## Tcf19 – Transcription factor 19-like protein, Mus musculus

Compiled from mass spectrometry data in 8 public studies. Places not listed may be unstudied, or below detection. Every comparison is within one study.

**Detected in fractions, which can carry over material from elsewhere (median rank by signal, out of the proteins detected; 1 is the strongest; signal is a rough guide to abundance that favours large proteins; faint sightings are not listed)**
• RAW264.7 cells, phagosomes	no. 700 of 2800 (1 study)

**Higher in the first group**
• Acly shRNA knockdown vs control — mouse C3H10T1/2 cells — 3.6x (n=3)
• PD184352 (2 uM) vs no inhibitor, both GP33-stimulated for 24 h — CD8 T cells sorted from lymph nodes of P14 TCR-transgenic mice after in vitro peptide stimulation — 1.8x (n=3)
• late G1 (high phospho-Rb) vs G0/early G1 (low phospho-Rb) — activated OT-1 CD8 T cells expanded in culture from mouse lymph nodes, fixed and sorted by cell cycle phase — 2.4x (n=3)
• GCN2iB vs DMSO, in normal arginine medium — mouse MBEC4 brain microvascular endothelial cells — 1.9x (n=3)

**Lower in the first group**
• Eif4a1 knockout vs wild type — splenic B cells from Cd23-cre mice activated for 24 h on CD40L-expressing feeder cells with IL-4 — quantified only in Control (n=3)
• low arginine vs normal arginine medium, both with GCN2iB — mouse MBEC4 brain microvascular endothelial cells — 1.9x (n=3)
• IFN-γ activation vs resting — phagosomes isolated from RAW264.7 mouse macrophages — 8.9x (n=3)
• hypoxia vs normoxia, wild type — murine T cells — 1.7x (n=4)
• IL-1β and IL-23 (psoriatic) vs IL-7 alone (homeostatic) — in vitro-expanded IL-17-producing γδ T cells from mouse lymph nodes — 1.6x (n=12)